**Danio rerio RILP-like protein 2 (rilp)**

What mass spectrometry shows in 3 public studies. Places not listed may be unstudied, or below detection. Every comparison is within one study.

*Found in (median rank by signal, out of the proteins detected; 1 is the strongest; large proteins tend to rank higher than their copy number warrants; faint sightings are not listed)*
• gastrointestinal tract	rank 1000 of 1700 (1 study)
• atrium	rank 2600 of 5300 (1 study)
• ventricle	rank 2500 of 5000 (1 study)

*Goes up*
• zebrafish PAC2 embryonic cell line cultured cells | day 28 (late stationary phase) vs day 4 (early exponential phase) | 1.8-fold (n=3)
• zebrafish PAC2 embryonic cell line cultured cells | day 18 (early stationary phase) vs day 7 (mid-exponential phase) | 2-fold (n=3)